## Sialidase-1 (NEU1) in Homo sapiens (entries 1 to 213 of 640)

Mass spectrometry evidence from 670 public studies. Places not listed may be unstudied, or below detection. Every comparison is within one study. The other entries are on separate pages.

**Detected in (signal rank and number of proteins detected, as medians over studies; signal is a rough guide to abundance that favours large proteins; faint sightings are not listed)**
* VL-17A cells | no. 420 of 6100 (1 study)
* cultured adipocytes | no. 500 of 6000 (1 study)
* induced hepatocytes | no. 550 of 5900 (1 study)
* semen | no. 310 of 1300 (2 studies, 230 to 400)
* urine | no. 370 of 1500 (9 studies, middle half 280 to 520)
* 3D intestinal model | no. 330 of 1100 (1 study)
* seminal plasma | no. 290 of 780 (1 study)
* Hep3B2.1-7 cells | no. 950 of 6600 (1 study)
* ReN-derived astrocytes | no. 570 of 2300 (1 study)
* HepG2 cells | no. 970 of 6000 (20 studies, middle half 560 to 1300)
* IMR-90 cells | no. 1100 of 7500 (1 study)
* OMM2.3 cells | no. 720 of 3300 (1 study)
* aqueous humor | no. 420 of 940 (4 studies, 400 to 520)
* vitreous humor | no. 350 of 600 (2 studies, 230 to 460)
* 3D intestinal model (Homo sapiens with Entamoeba histolytica) | no. 500 of 1200 (1 study)
* endothelial colony forming cells | no. 1300 of 8300 (1 study)
* HMC3 cells | no. 1400 of 8100 (2 studies, 1000 to 1700)
* hepatocyte-like cells | no. 880 of 3300 (1 study)
* IGROV1 cells | no. 1100 of 5200 (1 study)
* patient-derived glioblastoma cells | no. 1000 of 4100 (1 study)
* KURAMOCHI cells | no. 1100 of 5100 (1 study)
* Huh7 cells | no. 1400 of 7400 (9 studies, middle half 1000 to 2100)
* RCC4 cells | no. 1300 of 6300 (1 study)
* adrenal gland | no. 1400 of 6900 (2 studies, 1000 to 1700)
* pancreatic β-like cell spheroids | no. 820 of 2400 (1 study)
* Huh7 cells (Homo sapiens with Severe acute respiratory syndrome coronavirus 2) | no. 1500 of 7600 (1 study)
* H1299 cells | no. 1500 of 7300 (3 studies, 1400 to 2800)
* pancreatic stellate cells | no. 1100 of 4200 (1 study)
* tear fluid | no. 900 of 2700 (6 studies, 360 to 2200)
* SW1463 cells | no. 1600 of 8600 (1 study)
* LX-2 cells | no. 1600 of 7300 (2 studies, 1300 to 1800)
* EGI-1 cells | no. 1400 of 5800 (1 study)
* MFM223 and MDA-MB-231 cells | no. 1600 of 6900 (1 study)
* stem cell-derived islets | no. 1300 of 4700 (1 study)
* dermal fibroblasts | no. 1500 of 5800 (7 studies, 930 to 3100)
* Calu-3 cells | no. 1700 of 7400 (2 studies, 1600 to 1700)
* sperm | no. 1300 of 4500 (4 studies, 1100 to 2200)
* CaOV3 cells | no. 1400 of 5000 (1 study)
* glioblastoma primary cells | no. 1200 of 3200 (1 study)
* granulosa cells | no. 1300 of 4000 (4 studies, 1100 to 2200)
* Huh7 cells (Homo sapiens with Dengue virus) | no. 890 of 1800 (1 study)
* choroid plexus organoids | no. 1700 of 6300 (1 study)
* AC16 cells | no. 1700 of 6500 (2 studies, 1500 to 1900)
* T47D cells | no. 1600 of 5600 (5 studies, 1200 to 2200)
* intestinal organoid monolayers (Homo sapiens with microbial community) | no. 1700 of 6300 (1 study)
* Caco-2 cells | no. 1500 of 4900 (6 studies, 230 to 1900)
* MelJuSo cells | no. 1800 of 6700 (1 study)
* cerebrospinal fluid | no. 810 of 1300 (5 studies, 680 to 950)
* liver sinusoidal endothelial cells | no. 1900 of 6800 (1 study)
* hepatic stellate cells | no. 1800 of 6400 (1 study)
* HFF-1 cells | no. 1900 of 7200 (2 studies, 1200 to 2600)
* UMRC-2 cells | no. 1100 of 2400 (1 study)
* SNU-423 cells | no. 1900 of 6600 (1 study)
* iPSC-derived microglia | no. 1900 of 6500 (3 studies, 1100 to 3600)
* iPSC-derived astrocytes | no. 1900 of 6800 (4 studies, 1000 to 3100)
* Huh7 cells (Homo sapiens with Poliovirus) | no. 990 of 1800 (1 study)
* Huh7 cells (Homo sapiens with Zika virus) | no. 1000 of 1800 (1 study)
* Huh7 cells (Homo sapiens with SARS coronavirus) | no. 1900 of 6500 (1 study)
* Calu-3 cells (Homo sapiens with Severe acute respiratory syndrome coronavirus 2) | no. 2100 of 7500 (2 studies, 1600 to 2600)
* pancreatic duct-like organoids | no. 1700 of 5200 (2 studies, 670 to 2800)
* JHOC-5 cells | no. 2000 of 6900 (2 studies, 660 to 3400)
* DKFZ-BT66 cells | no. 1800 of 5700 (1 study)
* cancer-associated fibroblasts | no. 2000 of 6700 (2 studies, 1000 to 3000)
* hepatic progenitor cells | no. 1400 of 3400 (1 study)
* OV231 cells | no. 2100 of 7200 (1 study)
* TT cells | no. 2200 of 8100 (1 study)
* placenta barrier model | no. 2100 of 7000 (1 study)
* coronary artery endothelial cells | no. 1700 of 4700 (3 studies, 760 to 2000)
* skin fibroblasts | no. 1700 of 4400 (7 studies, 890 to 2900)
* OMM2.5 cells | no. 1500 of 3400 (1 study)
* BT-474 cells | no. 2000 of 5800 (4 studies, 1400 to 3500)
* SK-N-SH cells (Homo sapiens with Severe acute respiratory syndrome coronavirus 2) | no. 1800 of 4600 (1 study)
* kidney tubules | no. 1800 of 5000 (1 study)
* glioma stem cells | no. 2200 of 7000 (1 study)
* OE33 cells | no. 1800 of 4600 (2 studies, 1100 to 2400)
* monocyte-derived macrophages | no. 2000 of 5800 (4 studies, 1200 to 2500)
* HEK293A cells | no. 1700 of 4400 (1 study)
* jejunal enteroids | no. 2200 of 6700 (1 study)
* MCF7-TR cells | no. 1500 of 3100 (1 study)
* EBC-1 cells | no. 1900 of 5000 (2 studies)
* GAMG cells | no. 2200 of 7000 (2 studies)
* jejunal enterocytes | no. 2100 of 6200 (1 study)
* HFF-1 cells (Homo sapiens with Human betaherpesvirus 5) | no. 1900 of 5100 (1 study)
* LGG275 astrocytoma cells | no. 2000 of 5300 (1 study)
* Flp-In 293 cells | no. 2400 of 7700 (1 study)
* hESC-derived organoids | no. 2300 of 7200 (1 study)
* HT-1080 cells | no. 2200 of 6600 (4 studies, 1400 to 2600)
* HK-2 cells | no. 1900 of 4600 (2 studies, 1800 to 2000)
* cortical neurons | no. 1300 of 2200 (1 study)
* MM.1S cells | no. 2200 of 6100 (6 studies, 1100 to 3800)
* valve interstitial cells | no. 2500 of 7600 (1 study)
* Ewing sarcoma cells | no. 2400 of 7300 (1 study)
* iPSC-derived cardiomyocytes | no. 2300 of 6400 (4 studies, 1600 to 3000)
* A2780 cells | no. 2500 of 7300 (3 studies, 1800 to 2500)
* SK-MEL-28 cells | no. 3000 of 11000 (1 study)
* T-REx-293 cells | no. 2700 of 8900 (1 study)
* internal thoracic artery endothelial cells | no. 1600 of 3000 (1 study)
* lymphoma cell lines | no. 2800 of 9100 (1 study)
* Caco-2 cells (Homo sapiens with Severe acute respiratory syndrome coronavirus 2) | no. 2100 of 5100 (4 studies, 1100 to 2300)
* U-87 MG cells | no. 2600 of 7900 (2 studies, 1400 to 3800)
* SNU-387 cells | no. 2300 of 6300 (2 studies, 1900 to 2800)
* HT-29 cells | no. 2800 of 9400 (2 studies, 2200 to 3500)
* patient-derived tumoroids | no. 2400 of 6600 (1 study)
* RMG-1 cells | no. 1500 of 2500 (1 study)
* KYSE-270 cells | no. 2700 of 8300 (1 study)
* BT-549 cells | no. 2300 of 5900 (2 studies, 1700 to 2900)
* QH cells | no. 1800 of 3500 (1 study)
* lung adenocarcinoma cells | no. 2500 of 7100 (2 studies, 2100 to 2900)
* jejunal mucosa | no. 2400 of 6400 (1 study)
* glioblastoma cells | no. 2400 of 6400 (3 studies, 1100 to 4300)
* melanoma | no. 2600 of 7300 (3 studies, 1100 to 4100)
* cardiac fibroblasts | no. 1900 of 3900 (1 study)
* colon goblet cells | no. 2500 of 6800 (1 study)
* ES-2 cells | no. 2100 of 4800 (1 study)
* CHP-212 cells | no. 1300 of 1900 (1 study)
* liver spheroids | no. 2300 of 5900 (1 study)
* rectal cancer | no. 1900 of 4000 (1 study)
* SW1710 cells | no. 1500 of 2500 (1 study)
* NCI-H1975 cells | no. 2200 of 5500 (2 studies, 2100 to 2400)
* DU145 cells | no. 2400 of 6200 (2 studies, 2000 to 2800)
* H441 cells | no. 2700 of 7700 (2 studies, 2400 to 2900)
* amniotic fluid cells | no. 1400 of 2200 (2 studies, 1100 to 1700)
* MNT-1 cells | no. 2300 of 5800 (2 studies, 1400 to 3200)
* AC16 cells (Homo sapiens with Severe acute respiratory syndrome coronavirus 2) | no. 2100 of 4400 (1 study)
* SK-OV-3 cells | no. 2200 of 4900 (1 study)
* colon organoids | no. 2600 of 6800 (1 study)
* retinal pigment epithelium | no. 2700 of 7100 (1 study)
* MDA-MB-231 cells | no. 2400 of 5600 (22 studies, middle half 2000 to 3400)
* fibroblasts (Homo sapiens with Human betaherpesvirus 5) | no. 2600 of 6900 (1 study)
* astrocytes (Homo sapiens with Human immunodeficiency virus 1 with Severe acute respiratory syndrome coronavirus 2) | no. 2400 of 5600 (1 study)
* 92-1 cells | no. 1700 of 2900 (1 study)
* BT-20 cells | no. 2900 of 8100 (1 study)
* MRC-5 cells (Homo sapiens with Simian adenovirus Y25 with Severe acute respiratory syndrome coronavirus 2) | no. 2500 of 5900 (1 study)
* astrocytes (Homo sapiens with Severe acute respiratory syndrome coronavirus 2) | no. 2400 of 5600 (1 study)
* 293T cells | no. 2800 of 7600 (1 study)
* osteosarcoma cells | no. 2700 of 7100 (1 study)
* Flp-In T-REx 293 cells | no. 3000 of 8300 (1 study)
* 293T cells (Homo sapiens with Severe acute respiratory syndrome coronavirus 2) | no. 2900 of 7600 (1 study)
* synovial fibroblasts | no. 2500 of 6000 (1 study)
* 3D bone model | no. 1900 of 3300 (1 study)
* pluripotent stem cells | no. 2500 of 5600 (1 study)
* intestine | no. 1700 of 2600 (1 study)
* iPSC-derived retinal pigment epithelium | no. 2900 of 7600 (1 study)
* proximal tubular epithelial cells | no. 2700 of 6400 (1 study)
* U2OS cells | no. 2900 of 7500 (8 studies, middle half 2500 to 3200)
* KM12C cells | no. 2800 of 6800 (1 study)
* Mono-Mac-6 cells | no. 2600 of 6000 (1 study)
* KGN cells | no. 2300 of 4600 (2 studies, 2200 to 2400)
* bone marrow mesenchymal stem cells | no. 2300 of 4400 (2 studies, 1200 to 3300)
* HepAD38 cells | no. 2300 of 4400 (1 study)
* NIH:OVCAR-3 cells | no. 2400 of 4900 (1 study)
* BJ-5ta cells | no. 2800 of 6400 (1 study)
* THP-1 macrophages | no. 2600 of 5500 (3 studies, 1200 to 3600)
* HPNE cells | no. 2400 of 4900 (1 study)
* iPSC-derived macrophages | no. 2500 of 5300 (3 studies, 2300 to 3200)
* cholangiocytes | no. 3000 of 7500 (1 study)
* HL-60 cells | no. 2300 of 4500 (2 studies, 1800 to 2900)
* HFFF2 cells (Homo sapiens with Human betaherpesvirus 5) | no. 2900 of 6800 (1 study)
* Ishikawa cells | no. 2900 of 6800 (1 study)
* skin mast cells | no. 1900 of 2900 (1 study)
* adipose tissue mast cells | no. 1900 of 3000 (1 study)
* MRC-5 cells | no. 2700 of 5900 (1 study)
* cultured cancer cells | no. 3200 of 8300 (1 study)
* astrocytes | no. 2400 of 4800 (2 studies, 2400 to 2500)
* OVSAHO cells | no. 2500 of 5000 (1 study)
* primary hepatocytes | no. 2600 of 5400 (2 studies, 2300 to 2900)
* bone marrow mesenchymal stromal cells | no. 2500 of 4800 (2 studies, 1400 to 3600)
* THP-1 cells (Homo sapiens with Mycobacterium marinum) | no. 2000 of 3100 (1 study)
* trophectoderm stem cells | no. 2000 of 3000 (1 study)
* SF188 cells | no. 1900 of 2800 (1 study)
* carotid atherosclerotic plaque | no. 2400 of 4400 (1 study)
* dental pulp stem cells | no. 2400 of 4400 (1 study)
* differentiated neurons | no. 2100 of 3200 (1 study)
* U251 cells | no. 2700 of 5400 (3 studies, 2300 to 3000)
* liver metastasis | no. 3100 of 7000 (1 study)
* liver | no. 2500 of 4800 (7 studies, 1900 to 3700)
* SW480 cells | no. 3000 of 6900 (7 studies, 1900 to 5400)
* HMEC-1 cells | no. 2100 of 3300 (1 study)
* WM239A cells | no. 3100 of 7200 (1 study)
* RD cells | no. 3200 of 7700 (2 studies, 3000 to 3400)
* HUVEC | no. 3000 of 6500 (5 studies, 2000 to 4600)
* T24 cells | no. 3200 of 7700 (2 studies, 2600 to 3900)
* brain microvascular endothelial cells | no. 2600 of 4900 (5 studies, 2100 to 2900)
* MD55A3 cells | no. 3200 of 7700 (1 study)
* MEG-01 cells | no. 3200 of 7300 (2 studies, 1300 to 5000)
* iPSC-derived endothelial cells | no. 3100 of 6700 (1 study)
* MV4-11 cells | no. 3100 of 7000 (4 studies, 2500 to 4200)
* low-grade serous ovarian carcinoma cell lines | no. 2800 of 5500 (1 study)
* SK-MEL-239 cells | no. 2600 of 4700 (1 study)
* NCI-H2030 cells | no. 3000 of 6200 (1 study)
* OECM-1 cells | no. 3100 of 6700 (1 study)
* colorectal adenoma | no. 2700 of 5200 (2 studies, 2100 to 3300)
* BE(2)-C cells | no. 3300 of 7400 (1 study)
* SK-N-SH cells | no. 2200 of 3300 (1 study)
* bone marrow stromal stem cells | no. 2300 of 3700 (1 study)
* PC-3 cells | no. 3200 of 6900 (7 studies, 1700 to 4900)
* RPE1 cells | no. 2500 of 4200 (2 studies, 1900 to 3100)
* THP-1 cells | no. 2600 of 4400 (11 studies, middle half 2000 to 3100)
* bladder cancer cell lines | no. 2700 of 4900 (1 study)
* HFFF-TERT fibroblasts (Homo sapiens with Human betaherpesvirus 5) | no. 3200 of 7000 (2 studies, 3200 to 3300)
* LS180 cells | no. 4100 of 11000 (1 study)
* iPSC-derived podocytes | no. 2300 of 3400 (1 study)
* DAOY cells | no. 3000 of 5900 (2 studies, 2100 to 3900)
* peripheral blood leukemia cells | no. 2900 of 5500 (1 study)
* LP-1 cells | no. 3500 of 8100 (1 study)
* N/TERT-1 keratinocytes | no. 3300 of 6900 (1 study)
* EA.hy926 cells | no. 3500 of 7900 (2 studies, 2800 to 4200)
* SCC13 cells | no. 2600 of 4400 (1 study)
* MCF-7 cells | no. 3400 of 7300 (12 studies, middle half 2900 to 3700)
* colon mucosa | no. 2600 of 4200 (1 study)
* mesangial cells | no. 3300 of 6800 (1 study)
* BT40 cells | no. 2700 of 4600 (1 study)
* Huh7 cells (Homo sapiens with MERS coronavirus) | no. 3300 of 6900 (1 study)